PDE2A – Phosphodiesterase in Sus scrofa [I3LNQ5]

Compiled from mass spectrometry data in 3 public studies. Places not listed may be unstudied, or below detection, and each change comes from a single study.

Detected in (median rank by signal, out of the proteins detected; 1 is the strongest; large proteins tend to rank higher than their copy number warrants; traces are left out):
caudate nucleus — no. 420 of 5100 (1 study)
cerebral cortex — no. 780 of 4600 (1 study)
liver — no. 3000 of 5600 (1 study)
longissimus dorsi muscle — no. 3000 of 5100 (1 study)